== Saccharomyces cerevisiae NDD1 (Nuclear division defective protein 1) ==

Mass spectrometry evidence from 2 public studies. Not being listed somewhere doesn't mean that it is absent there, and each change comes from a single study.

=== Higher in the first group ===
  nocodazole mitotic arrest (90 min) vs early S-phase (30 min) after release from G1 — W303 Saccharomyces cerevisiae cells synchronized in G1 with alpha factor and released — 1.6-fold (n=3)

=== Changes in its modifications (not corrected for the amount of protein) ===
  S168 phosphorylation (Q08887): nitrogen starvation vs exponential growth, wild type — Saccharomyces cerevisiae wild-type cells grown in synthetic dextrose complete medium — 1.8-fold lower (n=6)
  S234 phosphorylation (Q08887): nitrogen starvation vs exponential growth, wild type — Saccharomyces cerevisiae wild-type cells grown in synthetic dextrose complete medium — 2.5-fold lower (n=6)
  S254 phosphorylation (Q08887): nocodazole mitotic arrest (90 min) vs early S-phase (30 min) after release from G1 — W303 Saccharomyces cerevisiae cells synchronized in G1 with alpha factor and released — 2.2-fold higher (n=3)
  S254 phosphorylation (Q08887): nitrogen starvation vs exponential growth, wild type — Saccharomyces cerevisiae wild-type cells grown in synthetic dextrose complete medium — 1.5-fold lower (n=6)
  S370 phosphorylation (Q08887): nitrogen starvation vs exponential growth, wild type — Saccharomyces cerevisiae wild-type cells grown in synthetic dextrose complete medium — 1.5-fold lower (n=6)
  S384 phosphorylation (Q08887): nitrogen starvation vs exponential growth, wild type — Saccharomyces cerevisiae wild-type cells grown in synthetic dextrose complete medium — 2.3-fold lower (n=6)
  S409 phosphorylation (Q08887): nitrogen starvation vs exponential growth, wild type — Saccharomyces cerevisiae wild-type cells grown in synthetic dextrose complete medium — 1.8-fold lower (n=6)
  S527 phosphorylation (Q08887): nocodazole mitotic arrest (90 min) vs early S-phase (30 min) after release from G1 — W303 Saccharomyces cerevisiae cells synchronized in G1 with alpha factor and released — 1.6-fold higher (n=3)
  S527 phosphorylation (Q08887): nitrogen starvation vs exponential growth, wild type — Saccharomyces cerevisiae wild-type cells grown in synthetic dextrose complete medium — 2.4-fold lower (n=6)
  S530 phosphorylation (Q08887): nitrogen starvation vs exponential growth, wild type — Saccharomyces cerevisiae wild-type cells grown in synthetic dextrose complete medium — 2.3-fold lower (n=6)
  S553 phosphorylation (Q08887): nocodazole mitotic arrest (90 min) vs early S-phase (30 min) after release from G1 — W303 Saccharomyces cerevisiae cells synchronized in G1 with alpha factor and released — 2.1-fold higher (n=3)
  T183 phosphorylation (Q08887): nitrogen starvation vs exponential growth, wild type — Saccharomyces cerevisiae wild-type cells grown in synthetic dextrose complete medium — 1.9-fold lower (n=6)
  T236 phosphorylation (Q08887): nitrogen starvation vs exponential growth, wild type — Saccharomyces cerevisiae wild-type cells grown in synthetic dextrose complete medium — 2-fold lower (n=6)
  T265 phosphorylation (Q08887): nocodazole mitotic arrest (90 min) vs early S-phase (30 min) after release from G1 — W303 Saccharomyces cerevisiae cells synchronized in G1 with alpha factor and released — 2.9-fold higher (n=3)
  T265 phosphorylation (Q08887): nitrogen starvation vs exponential growth, wild type — Saccharomyces cerevisiae wild-type cells grown in synthetic dextrose complete medium — 1.7-fold lower (n=6)
  T277 phosphorylation (Q08887): nocodazole mitotic arrest (90 min) vs early S-phase (30 min) after release from G1 — W303 Saccharomyces cerevisiae cells synchronized in G1 with alpha factor and released — 6.7-fold higher (n=3)
  T319 phosphorylation (Q08887): nitrogen starvation vs exponential growth, wild type — Saccharomyces cerevisiae wild-type cells grown in synthetic dextrose complete medium — 1.8-fold lower (n=6)
  T332 phosphorylation (Q08887): nocodazole mitotic arrest (90 min) vs early S-phase (30 min) after release from G1 — W303 Saccharomyces cerevisiae cells synchronized in G1 with alpha factor and released — 2.6-fold higher (n=3)
  T332 phosphorylation (Q08887): nitrogen starvation vs exponential growth, wild type — Saccharomyces cerevisiae wild-type cells grown in synthetic dextrose complete medium — 1.9-fold lower (n=6)
  T342 phosphorylation (Q08887): nitrogen starvation vs exponential growth, wild type — Saccharomyces cerevisiae wild-type cells grown in synthetic dextrose complete medium — 1.8-fold lower (n=6)